## EMD (Emerin), Canis lupus

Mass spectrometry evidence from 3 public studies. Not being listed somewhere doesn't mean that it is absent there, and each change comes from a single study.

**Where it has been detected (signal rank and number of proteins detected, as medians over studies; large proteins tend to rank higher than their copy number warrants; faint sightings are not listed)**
- mammary tumor; no. 290 of 2000 (1 study)
- endothelial colony-forming cells; no. 730 of 7200 (1 study)

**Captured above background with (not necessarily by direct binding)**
- anti-GFP pull-downs from MDCK-C7 cells expressing tagged human claudins or GFP | claudin 10b pull-down vs GFP alone | 8.2x (n=4)
- anti-GFP pull-downs from MDCK-C7 cells expressing tagged human claudins or GFP | claudin 12 pull-down vs GFP alone | 3.1x (n=4)
- anti-GFP pull-downs from MDCK-C7 cells expressing tagged human claudins or GFP | claudin 15 pull-down vs GFP alone | 3.4x (n=4)
- anti-GFP pull-downs from MDCK-C7 cells expressing tagged human claudins or GFP | claudin 18.2 pull-down vs GFP alone | 2.1x (n=4)
- anti-GFP pull-downs from MDCK-C7 cells expressing tagged human claudins or GFP | claudin 5 pull-down vs GFP alone | 2.2x (n=4)